# Mus musculus Zeb1, Zinc finger E-box-binding homeobox 1

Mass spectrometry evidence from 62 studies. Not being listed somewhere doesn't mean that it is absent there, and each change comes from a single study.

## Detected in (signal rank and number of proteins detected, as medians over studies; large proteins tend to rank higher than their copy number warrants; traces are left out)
- spinal cord neural stem cells  #1200 of 5400 (1 study)
- femur  #1800 of 6200 (1 study)
- pelvis  #2000 of 6100 (1 study)
- cortical GFP-negative cells  #1900 of 4700 (1 study)
- embryo head  #2600 of 7400 (1 study)
- astrocytes  #2400 of 6200 (1 study)
- spinal cord stem cell cultures  #2300 of 4900 (1 study)
- neural stem cells  #2600 of 6500 (2 studies, 1700 to 3500)
- forearm bone  #2600 of 6400 (1 study)
- NSC-34 cells  #2700 of 6300 (1 study)
- calvaria  #2300 of 4600 (1 study)
- liver endothelial cells  #2200 of 4100 (1 study)
- E0771 cells  #2700 of 6000 (1 study)
- Th2 cells  #3400 of 7200 (1 study)
- Th17 cells  #3200 of 6000 (1 study)
- subcutaneous adipose tissue  #3900 of 8700 (1 study)
- Neuro-2a cells  #3100 of 5500 (2 studies, 1800 to 4500)
- neuroblastoma tumor  #3900 of 8200 (2 studies, 3000 to 4700)
- brown adipose tissue  #3900 of 7900 (1 study)
- ML-1 cells  #3700 of 7000 (1 study)
- visceral adipose tissue  #4300 of 8700 (1 study)
- glomeruli  #4600 of 9700 (1 study)
- thymus  #4300 of 8000 (1 study)
- embryonic fibroblasts  #4200 of 7300 (6 studies, 3400 to 5100)
- cortical astrocytes  #4000 of 6500 (1 study)
- T cells  #4300 of 7400 (1 study)
- fibroblasts  #4400 of 7900 (1 study)
- lung  #4900 of 9700 (1 study)
- lung fibroblasts  #4200 of 7100 (1 study)
- cardiac outflow tract  #4000 of 6200 (1 study)
- cytotoxic T cells  #4100 of 6700 (2 studies, 3800 to 4400)
- head  #4000 of 5800 (1 study)
- tenocytes  #4300 of 6200 (1 study)
- CD4+ T cells  #4700 of 7200 (2 studies, 4200 to 5100)
- CD8+ T cells  #4700 of 7300 (2 studies, 4100 to 5400)
- somites  #4800 of 7500 (1 study)
- liver sinusoidal endothelial cells  #4500 of 6500 (1 study)
- anterior presomitic mesoderm  #4900 of 7500 (1 study)
- posterior presomitic mesoderm  #4800 of 7400 (1 study)
- C2C12 cells  #4800 of 7200 (1 study)
- microglia  #4900 of 7000 (3 studies, 4200 to 6600)
- kidney glomerulus  #5600 of 8800 (1 study)
- thoracic aorta  #5400 of 7900 (1 study)
- ovary  #5400 of 7900 (1 study)

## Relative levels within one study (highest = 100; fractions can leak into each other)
- fractions of neural stem cells: nucleus 100, whole 25, cytosol 13

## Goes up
- primary B cells from mouse lymph nodes | activated vs naive | 2-fold (n=3)
- CD19+ B cells sorted from lymph nodes of adult C57BL/6 mice | LPS and IL-4 (24 h) vs naive | 1.7-fold (n=3)
- B cells purified from lymph nodes of adult C57BL/6 mice | anti-IgM + anti-CD40 (40 h) vs naive | 1.8-fold (n=3)
- B cells purified from lymph nodes of adult C57BL/6 mice | anti-IgM + anti-CD40 + IL-4 (40 h) vs naive | 1.6-fold (n=3)
- B cells purified from lymph nodes of adult C57BL/6 mice | anti-IgM + IL-4 (40 h) vs naive | 1.7-fold (n=3)
- mouse embryonic stem cell-derived gastruloids | 120 h vs 0 h | quantified only in 120 h (n=3)
- lung of adult C57BL/6J mice | Adh5 knockout vs wild type, both bleomycin-treated | 2.1-fold (n=3)
- MutuDC dendritic cell line from mouse | CpG vs mock | 2.4-fold (n=3)
- sciatic nerve of 4-week-old male mice | spared nerve injury vs sham surgery, 14 days after | 1.5-fold (n=6)

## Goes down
- in vitro activated cytotoxic T lymphocytes from mouse, maintained in IL-2 | Usp30 knockout vs wild type, both restimulated with anti-CD3 for 4.5 h | 1.5-fold (n=4)
- cultured dorsal root ganglion explants of adult wild-type mice | oxaliplatin (50 uM, 48 h) vs vehicle | 2-fold (n=4)
- cultured dorsal root ganglion explants of adult wild-type mice | oxaliplatin (25 uM, 48 h) vs vehicle | 1.8-fold (n=4)
- primary hepatocytes isolated from liver of adult male C57BL/6NTac mice and 2D-cultured vs liver of adult male C57BL/6NTac mice | 24 h 2D culture of primary hepatocytes vs whole liver | 2.4-fold (n=8)

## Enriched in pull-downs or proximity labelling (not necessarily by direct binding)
- DNA pull-downs from nuclear extracts of mouse 38B9 pre-B lymphoma cells | wild-type Emu enhancer bait vs Emu enhancer with reversed CORE sequence bait | 3.6-fold (n=6)
- anti-HA pull-downs from mouse B3 pre-B cells | HA-IKZF1 wild-type pull-down vs control cells pull-down | quantified only in IKZF1 wild type (n=3)
- streptavidin pull-downs from mouse embryonic stem cells stably expressing BirA* fusion proteins | BirA*-LSD1 pull-down vs BirA*-NLS, before retinoic acid | 31-fold (n=4)
- streptavidin pull-downs from mouse embryonic stem cells stably expressing BirA* fusion proteins | BirA*-LSD1 pull-down vs BirA*-NLS, retinoic acid for 24 h | 29-fold (n=4)
- streptavidin pull-downs from mouse embryonic stem cells stably expressing BirA* fusion proteins | BirA*-LSD1 pull-down vs BirA*-NLS, retinoic acid for 66 h | 84-fold (n=4)

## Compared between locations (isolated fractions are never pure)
- mouse neural stem cells | nucleus vs whole cell input | 4-fold higher (n=4)
- mouse neural stem cells | nucleus vs cytosol | 7.3-fold higher (n=4)

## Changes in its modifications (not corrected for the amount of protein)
- S1000 phosphorylation (Q64318): mouse 3T3-L1 adipocytes differentiated in culture | chronic insulin vs untreated, both insulin-stimulated | 6.8-fold lower (n=4)
- S1004 phosphorylation (Q64318): mouse Ba/F3 pro-B cells expressing JAK2 V617F | Ybx1 shRNA knockdown vs non-targeting shRNA | 1.5-fold higher (n=4)
- S1018 phosphorylation (Q64318): mouse 3T3-L1 adipocytes differentiated in culture | dexamethasone vs untreated, both unstimulated | 3.2-fold higher (n=4)
- S302 phosphorylation (Q64318): mouse 3T3-L1 adipocytes differentiated in culture | dexamethasone vs untreated, both unstimulated | 3.2-fold higher (n=4)
- S302 phosphorylation (Q64318): mouse NMuMG mammary epithelial cells stably expressing the indicated construct | Fgfr2 lacking exon 18 overexpression vs GFP | 1.6-fold higher (n=4)
- S31 and/or S33 phosphorylation (Q64318): mouse Ba/F3 pro-B cells expressing JAK2 | JAK2 V617F vs wild-type JAK2, both untreated | 1.9-fold higher (n=4)
- S624 phosphorylation (Q64318): mouse embryonic stem cells (E14TG2a) differentiated towards epiblast-like cells | 72 h of epiblast-like cell induction vs untreated | quantified only in 0 min (n=4)
- S678 phosphorylation (Q64318): mouse 3T3-L1 adipocytes differentiated in culture | insulin (100 nM, 10 min) vs no insulin, in dexamethasone-treated cells | 2.2-fold lower (n=4)
- S678 phosphorylation (Q64318): mouse Ba/F3 pro-B cells expressing JAK2 | EPO vs untreated, wild-type JAK2 | 1.8-fold lower (n=4)
- S678 phosphorylation (Q64318): mouse Ba/F3 pro-B cells expressing JAK2 | ruxolitinib and EPO vs EPO alone, wild-type JAK2 | 2.7-fold higher (n=4)
- S681 phosphorylation (Q64318): mouse 3T3-L1 adipocytes differentiated in culture | insulin (100 nM, 10 min) vs no insulin, in dexamethasone-treated cells | quantified only in dex insulin (n=4)
- S682 phosphorylation (Q64318): mouse 3T3-L1 adipocytes differentiated in culture | insulin (100 nM, 10 min) vs no insulin, in dexamethasone-treated cells | 4.2-fold lower (n=4)
- S682 phosphorylation (Q64318): mouse Ba/F3 pro-B cells expressing JAK2 | EPO vs untreated, wild-type JAK2 | 1.6-fold lower (n=4)
- S682 phosphorylation (Q64318): mouse Ba/F3 pro-B cells expressing JAK2 | ruxolitinib and EPO vs EPO alone, wild-type JAK2 | 2.3-fold higher (n=4)
- S682 phosphorylation (Q64318): mouse embryonic stem cells (E14TG2a) differentiated towards epiblast-like cells | 72 h of epiblast-like cell induction vs untreated | quantified only in 0 min (n=4)
- S865 phosphorylation (Q64318): mouse Ba/F3 pro-B cells expressing JAK2 | EPO vs untreated, wild-type JAK2 | quantified only in WT untreated (n=4)
- T288 phosphorylation (Q64318): Erk1-knockout, Erk2-null mouse embryonic stem cells expressing analogue-sensitive Erk2 Q103A and inducible cRAF-ErT2 | 4OHT induction of cRAF-ErT2 (2 h) vs non-induced, both with DMSO | 1.4-fold lower (n=3)
- T680 phosphorylation (Q64318): mouse 3T3-L1 adipocytes differentiated in culture | insulin (100 nM, 10 min) vs no insulin, in dexamethasone-treated cells | 2.3-fold lower (n=4)
- T868 phosphorylation (Q64318): mouse Ba/F3 cells expressing FLT3-ITD with the insertion in the juxtamembrane domain | quizartinib (24 h) vs untreated | 1.7-fold lower (n=4)